Library-matched metabolites in ground cherry (Physalis pruinosa) fruit

Whole ground cherry fruit, a small husk-enclosed berry of the nightshade family, was extracted and analysed by liquid chromatography with tandem mass spectrometry. Compounds were named by matching fragment spectra to public libraries, so most of the fruit's metabolites remain unnamed.

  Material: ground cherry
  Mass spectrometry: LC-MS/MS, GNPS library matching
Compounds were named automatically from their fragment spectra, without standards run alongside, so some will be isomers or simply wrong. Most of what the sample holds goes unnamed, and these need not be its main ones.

  Citric acid
  Feruloylputrescine
  Phenylalanine
  Phosphocholine
  Tryptophan

Citric acid is a common fruit acid, and feruloylputrescine is a phenolic amine conjugate found in several Solanaceae.